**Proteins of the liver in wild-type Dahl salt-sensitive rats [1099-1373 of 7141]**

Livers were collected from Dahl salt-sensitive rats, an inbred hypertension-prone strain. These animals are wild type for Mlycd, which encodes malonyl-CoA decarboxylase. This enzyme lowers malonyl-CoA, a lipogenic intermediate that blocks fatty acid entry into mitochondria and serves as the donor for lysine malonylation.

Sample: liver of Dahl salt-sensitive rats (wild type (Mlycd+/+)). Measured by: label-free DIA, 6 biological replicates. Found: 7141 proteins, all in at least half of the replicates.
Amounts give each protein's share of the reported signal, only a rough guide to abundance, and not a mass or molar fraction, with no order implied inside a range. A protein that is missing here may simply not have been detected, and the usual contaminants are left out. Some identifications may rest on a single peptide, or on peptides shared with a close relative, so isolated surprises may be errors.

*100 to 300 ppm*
symbol,description
Acp6,"Acid phosphatase 6, lysophosphatidic"
Ankrd24,Ankyrin repeat domain 24
Anxa11,Annexin
Arpc5l,Actin-related protein 2/3 complex subunit 5-like protein
Atp11c,Phospholipid-transporting ATPase
Ddi2,DNA damage inducible 1 homolog 2
Dnaja1,DnaJ homolog subfamily A member 1
Dnm2,Dynamin-2
Emc2,ER membrane protein complex subunit 2
Farsb,Phenylalanine--tRNA ligase beta subunit
Hnrnpu,Heterogeneous nuclear ribonucleoprotein U
Iars2,"Isoleucine--tRNA ligase, mitochondrial"
Lars1,"Leucine--tRNA ligase, cytoplasmic"
Lasp1,LIM and SH3 domain protein 1
P08932,T-kininogen 2
Plaa,Phospholipase A-2-activating protein
Preb,Guanine nucleotide-exchange factor SEC12
Psmf1,Proteasome inhibitor PI31 subunit
RGD1309362,Similar to interferon-inducible GTPase
Rmdn3,Regulator of microtubule dynamics protein 3
Scarb2,Lysosome membrane protein 2
Slc31a1,High affinity copper uptake protein 1
Timm50,Mitochondrial import inner membrane translocase subunit TIM50

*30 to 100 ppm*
gene,description
A0A0G2JUJ9,
A0A0G2K1N9,
A0A8I5YC26,
A0A8I5ZKJ3,
A0A8I6A263,
A0A8I6A8Y6,
A0A8I6ACX1,
A0A8I6AW91,
A0A8I6GEV9,
A1cf,APOBEC1 complementation factor
AABR07021573.2,Uncharacterized protein
Acnat2,Acyl-coenzyme A amino acid N-acyltransferase 2
Acp2,Lysosomal acid phosphatase
Acy3,N-acyl-aromatic-L-amino acid amidohydrolase (carboxylate-forming)
Adsl,Adenylosuccinate lyase
Afg3l2,AFG3 like matrix AAA peptidase subunit 2
Agxt,Alanine--glyoxylate aminotransferase
Ahnak,AHNAK nucleoprotein
Akr1c3l1,Aldo-keto reductase family 1 member C3-like 1
Akr1e2,"1,5-anhydro-D-fructose reductase"
Alyref,Aly/REF export factor
Anxa4,Annexin A4
Api5,Apoptosis inhibitor 5
Arfgap2,ADP-ribosylation factor GTPase-activating protein 2
Arl1,ADP-ribosylation factor-like protein 1
Arpc1a,Actin-related protein 2/3 complex subunit 1A
Asah1,Acid ceramidase
Asph,Aspartyl/asparaginyl beta-hydroxylase
Atp5mg,"ATP synthase F(0) complex subunit g, mitochondrial"
Atp6v0d1,ATPase H+ transporting V0 subunit D1
B2RZB7,
B5DFB2,
Bckdhb,"2-oxoisovalerate dehydrogenase subunit beta, mitochondrial"
Bgn,Biglycan
Bst2,Bone marrow stromal antigen 2
C4b,Complement C4B
C5h1orf50,Similar to human chromosome 1 open reading frame 50
Camlg,Guided entry of tail-anchored proteins factor CAMLG
Capn2,Calpain-2 catalytic subunit
Cars1,"Cysteine--tRNA ligase, cytoplasmic"
Ccar2,Cell cycle and apoptosis regulator 2
Cct6b,Chaperonin containing TCP1 subunit 6B
Cd47,Leukocyte surface antigen CD47
Cdh2,Cadherin-2
Ces1c,Carboxylesterase 1C
Chchd3,Coiled-coil-helix-coiled-coil-helix domain containing 3
Chordc1,Cysteine and histidine-rich domain-containing protein 1
Ckb,Creatine kinase B-type
Clec4f,C-type lectin domain family 4 member F
Clpx,"ATP-dependent clpX-like chaperone, mitochondrial"
Cltb,Clathrin light chain B
Col14a1,Collagen alpha-1(XIV) chain
Cops7a,COP9 signalosome subunit 7A
Cotl1,Coactosin-like protein
Cpt1a,"Carnitine O-palmitoyltransferase 1, liver isoform"
Csnk2a1,Casein kinase II subunit alpha
Ctsz,Cathepsin Z
Cyp1a2,Cytochrome P450 1A2
Cyp2b2,Cytochrome P450 2B2
Cyp8b1,Cytochrome P450 family 8 subfamily B member 1
Czib,CXXC motif containing zinc binding protein
D3ZV91,
D4A238,
D4A746,
Ddx1,ATP-dependent RNA helicase DDX1
Ddx6,Probable ATP-dependent RNA helicase DDX6
Derl1,Derlin
Dhrs1,Dehydrogenase/reductase SDR family member 1
Dhx9,ATP-dependent RNA helicase A
Dnm1l,Dynamin-1-like protein
Dpm3,Dolichol-phosphate mannosyltransferase subunit 3
Dsp,Desmoplakin
Dtx3l,E3 ubiquitin-protein ligase
Ebp,"3-beta-hydroxysteroid-Delta(8),Delta(7)-isomerase"
Efhd2,EF-hand domain-containing protein D2
Eftud2,116 kDa U5 small nuclear ribonucleoprotein component
Ehd1,EH domain-containing protein 1
Eif2s1,Eukaryotic translation initiation factor 2 subunit 1
Eif3b,Eukaryotic translation initiation factor 3 subunit B
Eif3j,Eukaryotic translation initiation factor 3 subunit J
Eif3l,Eukaryotic translation initiation factor 3 subunit L
Eif4a2,Eukaryotic initiation factor 4A-II
Eif4a3,Eukaryotic initiation factor 4A-III
Emc1,ER membrane protein complex subunit 1
Emc8,ER membrane protein complex subunit 8
Enpep,Glutamyl aminopeptidase
Entpd5,Ectonucleoside triphosphate diphosphohydrolase 5
Erap1,Endoplasmic reticulum aminopeptidase 1
F7EYG9,
F7F875,
Faf2,FAS-associated factor 2
Fam120a,Family with sequence similarity 120 member A
Fam162a,Protein FAM162A
Fam50a,"Family with sequence similarity 50, member A"
Flnc,Filamin-C
Fmo1,Flavin-containing monooxygenase 1
Fth1,Ferritin heavy chain
Ftl1/Ripor2,Ferritin light chain 1
Galt,Galactose-1-phosphate uridylyltransferase
Gbp7,Guanylate binding protein 7
Gcn1,Stalled ribosome sensor GCN1
Gcsh,"Glycine cleavage system H protein, mitochondrial"
Gfpt1,Glutamine--fructose-6-phosphate aminotransferase [isomerizing] 1
Gjb1,Gap junction beta-1 protein
Glrx3,Glutaredoxin-3
Gmfb,Glia maturation factor beta
Gmppa,Mannose-1-phosphate guanylyltransferase regulatory subunit alpha
Gmps,GMP synthase [glutamine-hydrolyzing]
Gphn,Gephyrin
Gspt1,G1 to S phase transition 1
Gstm4,Glutathione S-transferase Mu 4
Hars1,"Histidine--tRNA ligase, cytoplasmic"
Helz2,3'-5' exoribonuclease HELZ2
Hnrnpa3,Heterogeneous nuclear ribonucleoprotein A3
Hnrnpul2,Heterogeneous nuclear ribonucleoprotein U-like 2
Hpf1,Histone PARylation factor 1
Hsd17b12,Very-long-chain 3-oxoacyl-CoA reductase
Hsd17b2,Estradiol 17-beta-dehydrogenase 2
Hspe1,"10 kDa heat shock protein, mitochondrial"
Iars1,"Isoleucine--tRNA ligase, cytoplasmic"
Idh3B,"Isocitrate dehydrogenase [NAD] subunit beta, mitochondrial"
Igg-2a,Ig gamma-2A chain C region
Ilvbl,2-hydroxyacyl-CoA lyase 2
Isoc1,Isochorismatase domain-containing protein 1
Itih1,Inter-alpha-trypsin inhibitor heavy chain H1
Itih4,Inter-alpha-trypsin inhibitor heavy chain 4
L2hgdh,"L-2-hydroxyglutarate dehydrogenase, mitochondrial"
Letm1,Mitochondrial proton/calcium exchanger protein
Lmnb1,Lamin-B1
LOC120094308,NADH dehydrogenase [ubiquinone] 1 beta subcomplex subunit 4
Lonp2,"Lon protease homolog 2, peroxisomal"
Lss,Lanosterol synthase
Lta4h,Leukotriene A-4 hydrolase
Lyrm4,LYR motif containing 4
Macrod1,ADP-ribose glycohydrolase MACROD1
Man2b1,Alpha-mannosidase
Map2k1,Dual specificity mitogen-activated protein kinase kinase 1
Mcts1,Malignant T-cell-amplified sequence 1
Mia2,Melanoma inhibitory activity protein 2
Micos13,MICOS complex subunit MIC13
Mix23,Protein MIX23
Mrc1,Macrophage mannose receptor 1
Mt-nd1,NADH-ubiquinone oxidoreductase chain 1
Mt-nd2,NADH-ubiquinone oxidoreductase chain 2
Mtx2,Metaxin 2
Mug1,Murinoglobulin-1
Mylk,"Myosin light chain kinase, smooth muscle"
Naga,Alpha-N-acetylgalactosaminidase
Nat1,Arylamine N-acetyltransferase 1
Nat8,N-acetyltransferase 8
Nat8f4,N-acetyltransferase 8 (GCN5-related) family member 4
Ndufa11,NADH dehydrogenase [ubiquinone] 1 alpha subcomplex subunit 11
Ndufaf3,NADH dehydrogenase [ubiquinone] 1 alpha subcomplex assembly factor 3
Ndufb1,NADH dehydrogenase [ubiquinone] 1 beta subcomplex subunit 1
Ndufb11,"NADH dehydrogenase [ubiquinone] 1 beta subcomplex subunit 11, mitochondrial"
Ndufv3,"NADH dehydrogenase [ubiquinone] flavoprotein 3, mitochondrial"
Npepl1,Aminopeptidase-like 1
Npepps,Aminopeptidase
Npm1,Nucleophosmin
Nsfl1c,NSFL1 cofactor p47
Nutf2,Nuclear transport factor 2
Ociad1,OCIA domain-containing protein 1
Pacsin2,Protein kinase C and casein kinase substrate in neurons 2 protein
Pacsin3,Protein kinase C and casein kinase substrate in neurons 3
Pafah1b1,Platelet-activating factor acetylhydrolase IB subunit alpha
Pdap1,28 kDa heat- and acid-stable phosphoprotein
Pdk2,"[Pyruvate dehydrogenase (acetyl-transferring)] kinase isozyme 2, mitochondrial"
Phyhd1,Phytanoyl-CoA dioxygenase domain-containing protein 1
Pigr,Polymeric immunoglobulin receptor
Plbd1,Phospholipase B-like 1
Plek,Pleckstrin
Plg,Plasminogen
Plpbp,Pyridoxal phosphate homeostasis protein
Plpp3,Phospholipid phosphatase 3
Plxnb2,Plexin-B2
Poldip2,Polymerase delta-interacting protein 2
Ppif,"Peptidyl-prolyl cis-trans isomerase F, mitochondrial"
Ppp2cb/Ppp2ca,Serine/threonine-protein phosphatase 2A catalytic subunit beta isoform
Prkar1a,cAMP-dependent protein kinase type I-alpha regulatory subunit
Prkar2a,cAMP-dependent protein kinase type II-alpha regulatory subunit
Prpf19,Pre-mRNA-processing factor 19
Psmb6,Proteasome subunit beta type-6
Psmc3,26S proteasome regulatory subunit 6A
Psmd11,26S proteasome non-ATPase regulatory subunit 11
Psmd12,26S proteasome non-ATPase regulatory subunit 12
Psmd8,26S proteasome non-ATPase regulatory subunit 8
Pura,Transcriptional activator protein Pur-alpha
Pyroxd2,Pyridine nucleotide-disulfide oxidoreductase domain-containing protein 2
Q5M9F6,
Qars1,Glutamine--tRNA ligase
Rars1,"Arginine--tRNA ligase, cytoplasmic"
Rbbp9,Serine hydrolase RBBP9
Rbks,Ribokinase
Rmdn1,Regulator of microtubule dynamics protein 1
Rmdn2,Regulator of microtubule dynamics protein 2
Rmnd1,Required for meiotic nuclear division 1 homolog
Rnh1,Ribonuclease inhibitor
Rnpep,Aminopeptidase B
Rpl22l2,Ribosomal protein L22-like 2
Rpl31,Large ribosomal subunit protein eL31
Rpl32,Large ribosomal subunit protein eL32
Rps24,Small ribosomal subunit protein eS24
Rps27,Small ribosomal subunit protein eS27
Rps29,Small ribosomal subunit protein uS14
Rtn3,Reticulon-3
Rtraf,"RNA transcription, translation and transport factor protein"
Sarnp,SAP domain-containing ribonucleoprotein
Scpep1,Retinoid-inducible serine carboxypeptidase
Scrn2,Secernin-2
Sec16b,Protein transport protein Sec16B
Sephs1,"Selenide, water dikinase 1"
Serpina3n,Serine protease inhibitor A3N
Set,Protein SET
Sfpq,Splicing factor proline and glutamine rich
Sgta,Small glutamine-rich tetratricopeptide repeat-containing protein alpha
Sh3bgrl,SH3 domain-binding glutamic acid-rich-like protein 1
Slc22a7,Solute carrier family 22 member 7
Slc25a1,"Tricarboxylate transport protein, mitochondrial"
Slc4a1,Band 3 anion transport protein
Smarca5,"SWI/SNF related, matrix associated, actin dependent regulator of chromatin, subfamily a, member 5"
Snrpc,U1 small nuclear ribonucleoprotein C
Snrpd3,Small nuclear ribonucleoprotein Sm D3
Snu13,NHP2-like protein 1
Snx2,Sorting nexin-2
Spcs1,Signal peptidase complex subunit 1
Spcs2,Signal peptidase complex subunit 2
Spryd4,SPRY domain-containing protein 4
Srm,Spermidine synthase
Srp68,Signal recognition particle subunit SRP68
Srr,Serine racemase
Stbd1,Starch-binding domain-containing protein 1
Sult2a2,Sulfotransferase 2A2
Tapbp,TAP binding protein
Thoc7,THO complex subunit 7
Timm44,Mitochondrial import inner membrane translocase subunit TIM44
Timm9,Mitochondrial import inner membrane translocase subunit Tim9
Tmed5,Transmembrane emp24 domain-containing protein 5
Tmem135,Transmembrane protein 135
Tmem167a,Protein kish
Tmem30a,Cell cycle control protein 50A
Tomm70,Mitochondrial import receptor subunit TOM70
Tpp2,Tripeptidyl-peptidase 2
Trappc3,Trafficking protein particle complex subunit 3
Trim25,E3 ubiquitin/ISG15 ligase TRIM25
Txndc5,Thioredoxin domain-containing protein 5
Tymp,Thymidine phosphorylase
Ube2i,SUMO-conjugating enzyme UBC9
Ube2l6,Ubiquitin/ISG15-conjugating enzyme E2 L6
Vapb,Vesicle-associated membrane protein-associated protein B
Vps13a,Vacuolar protein sorting 13 homolog A
Xpnpep1,Xaa-Pro aminopeptidase 1
Xpot,Exportin-T